LOC123065943 – Methyltransferase type 11 domain-containing protein in Triticum aestivum [A0A3B5Y5A8]

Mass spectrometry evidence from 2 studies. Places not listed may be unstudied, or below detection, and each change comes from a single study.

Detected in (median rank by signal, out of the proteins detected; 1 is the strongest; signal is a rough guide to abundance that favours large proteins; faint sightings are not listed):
root	rank 760 of 6100 (1 study)
leaf	rank 2400 of 4100 (1 study)

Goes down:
drought (20% PEG-6000, 8 days) vs control — leaves of hydroponically grown wheat seedlings (cultivar Leningradskaya 6) — 1.4x (n=3)